== NAD(P)H-quinone oxidoreductase subunit 1, chloroplastic (ndhA) in Arabidopsis thaliana ==

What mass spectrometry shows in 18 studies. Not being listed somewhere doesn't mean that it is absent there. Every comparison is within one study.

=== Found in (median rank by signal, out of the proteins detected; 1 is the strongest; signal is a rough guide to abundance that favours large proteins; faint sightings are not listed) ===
rosette: no. 800 of 4600 (2 studies, 620 to 970)
leaf: no. 950 of 2600 (3 studies, 650 to 1500)
shoot: no. 1500 of 5200 (4 studies, 850 to 2100)
leaf epidermis: no. 1900 of 3700 (1 study)
leaf epidermis (Arabidopsis thaliana with Fusarium graminearum): no. 2400 of 3600 (1 study)
root: no. 3100 of 5500 (2 studies, 2600 to 3700)
whole plant: no. 2900 of 4600 (3 studies, 2000 to 5400)

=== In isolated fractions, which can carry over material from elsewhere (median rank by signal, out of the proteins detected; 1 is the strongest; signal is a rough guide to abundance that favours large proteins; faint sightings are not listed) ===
shoot, thylakoids: no. 210 of 2600 (1 study)
leaf, thylakoid membranes: no. 210 of 1100 (2 studies, 200 to 230)

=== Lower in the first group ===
gun1-101 clpc1 double mutant (20 days) vs wild type (11 days) [seedlings of Arabidopsis thaliana Col-0]: 15x (n=3)

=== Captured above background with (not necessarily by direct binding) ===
NRL5-miniTurbo pull-down vs promoter-only YFP-miniTurbo, both under low water potential [miniTurbo proximity-labelling pull-downs from Arabidopsis thaliana seedlings]: 2.1x (n=4)